Cdan1 – Codanin-1, Mus musculus

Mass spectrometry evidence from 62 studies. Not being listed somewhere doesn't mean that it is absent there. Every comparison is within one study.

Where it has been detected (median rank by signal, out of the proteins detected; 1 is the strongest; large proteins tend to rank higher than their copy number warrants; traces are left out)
  IMG microglial cells: #1600 of 8300 (1 study)
  reticulocytes: #870 of 2500 (1 study)
  Pfa1 embryonic fibroblasts: #1100 of 2800 (1 study)
  lung adenocarcinoma cells: #2200 of 5500 (1 study)
  immortalized macrophages: #2200 of 4900 (1 study)
  Th17 cells: #2600 of 6000 (1 study)
  naive CD4+ T cells: #2300 of 4200 (2 studies, 2200 to 2300)
  B16-F10 cells: #3000 of 7400 (1 study)
  testis: #3400 of 8900 (2 studies, 3200 to 3700)
  B cells: #3200 of 7000 (2 studies, 2200 to 4200)
  CD4+ T cells: #3700 of 7500 (2 studies, 3200 to 4100)
  LM3 cells: #3300 of 5800 (1 study)
  Ba/F3 cells: #3300 of 5700 (1 study)
  blood progenitor cells: #4000 of 8300 (1 study)
  embryonic fibroblasts: #3500 of 6400 (3 studies, 480 to 3900)
  cortical neurons: #3500 of 6000 (1 study)
  Hoxb8 progenitor cells: #3100 of 4800 (1 study)
  activated CD4+ T cells: #3100 of 4600 (2 studies, 2900 to 3200)
  posterior presomitic mesoderm: #4000 of 7400 (1 study)
  activated B cells: #4100 of 7800 (2 studies, 3900 to 4200)
  lymph node T cells: #3900 of 7000 (1 study)
  cytotoxic T cells: #3800 of 6700 (4 studies, 3400 to 4200)
  preosteoclasts: #3500 of 5600 (1 study)
  thymus: #4200 of 8000 (1 study)
  anterior presomitic mesoderm: #4100 of 7500 (1 study)
  somites: #4200 of 7500 (1 study)
  ML-1 cells: #4200 of 7100 (1 study)
  MutuDC cells: #4100 of 6400 (1 study)
  T cells: #4200 of 6800 (2 studies, 4100 to 4400)
  NIH-3T3 cells: #3900 of 5700 (1 study)
  striatum: #4500 of 7800 (1 study)
  immortalized bone marrow-derived macrophages: #4200 of 6300 (1 study)
  embryonic stem cells: #4500 of 7200 (4 studies, 3300 to 5100)
  bone marrow: #4200 of 6200 (1 study)
  Th2 cells: #4600 of 7200 (2 studies, 4500 to 4800)
  CD8 T cells: #4600 of 7200 (4 studies, 4100 to 5500)
  bone marrow-derived macrophages: #4900 of 8000 (2 studies, 4500 to 5300)
  fibroblasts: #4900 of 7900 (1 study)
  BV-2 cells: #5100 of 8100 (1 study)
  spleen: #5000 of 7800 (2 studies, 4600 to 5500)
  glomeruli: #5700 of 9700 (1 study)
  MIN6 cells: #5600 of 8300 (1 study)

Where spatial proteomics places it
  cytoplasm: liver

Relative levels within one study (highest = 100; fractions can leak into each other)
  morula 100, 8-cell embryo 77, blastocyst 73, 4-cell embryo 42, down to late 2-cell embryo 23

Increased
  mouse oocytes and preimplantation embryos; 8-cell embryo vs 4-cell embryo: 1.8x (n=3)
  B cells purified from lymph nodes of adult C57BL/6 mice; anti-CD40 + IL-4 (40 h) vs naive: 1.8x (n=3)
  B cells purified from lymph nodes of adult C57BL/6 mice; anti-IgM (40 h) vs naive: 1.9x (n=3)
  B cells purified from lymph nodes of adult C57BL/6 mice; anti-IgM + anti-CD40 (40 h) vs naive: 2x (n=3)
  B cells purified from lymph nodes of adult C57BL/6 mice; anti-IgM + anti-CD40 + IL-4 (40 h) vs naive: 1.8x (n=3)
  B cells purified from lymph nodes of adult C57BL/6 mice; anti-IgM + IL-4 (40 h) vs naive: 2x (n=3)
  mouse oocytes and preimplantation embryos; late 2-cell embryo vs late 1-cell embryo: quantified only in late 2-cell (n=3)
  extracellular vesicles from mouse macrophage cultures; Ba-EVs (periodontitis model) vs control EVs: 1.9x (n=3)
  sorted male germ cells from mouse testis; zygotene vs leptotene spermatocytes: 2x (n=3)

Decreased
  primary B cells from mouse lymph nodes, activated in culture; rapamycin vs no rapamycin, both with anti-IgM + anti-CD40 + IL-4: 1.8x (n=3)
  CD19+ B cells sorted from lymph nodes of adult C57BL/6 mice; LPS and IL-4 (24 h) vs naive: 2x (n=3)
  primary CD4+ T cells from mice transduced with an empty vector; CD3/CD28 activation for 48 h vs non-stimulated, empty vector: 1.6x (n=4)
  immortalized mouse macrophages (wild type); LPS (6 h) vs untreated: 2.2x (n=3)
  immortalized mouse macrophages (wild type); LPS (24 h) vs untreated: 2.3x (n=3)
  immortalized mouse macrophages with CRISPR MARCKS knockout; LPS (6 h) vs untreated, in MARCKS knockout cells: 2.1x (n=3)
  immortalized mouse macrophages with CRISPR MARCKS knockout; LPS (24 h) vs untreated, in MARCKS knockout cells: 2.4x (n=3)
  sorted male germ cells from mouse testis; round spermatids vs late diplotene spermatocytes: 2.3x (n=3)
  sorted male germ cells from mouse testis; early diplotene vs late pachytene spermatocytes: 1.6x (n=3)

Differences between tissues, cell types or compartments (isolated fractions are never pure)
  Mus musculus T-cell blasts; exosomes vs parental cell lysate: quantified only in CD4 exosomes (n=3)

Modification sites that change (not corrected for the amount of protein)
  T70 phosphorylation (Q8CC12): mouse NIH3T3 cell clones stably expressing human Erk1; day 3 vs day 1 after plating, wild-type Erk1: 2.9x lower (n=3)
  T70 phosphorylation (Q8CC12): mouse NIH3T3 cell clones stably expressing human Erk1; day 3 vs day 1 after plating, Erk1 R84H: 2.2x lower (n=3)
  T74 phosphorylation (Q8CC12): mouse Ba/F3 pro-B cells expressing JAK2; JAK2 V617F vs wild-type JAK2, both untreated: 1.6x higher (n=4)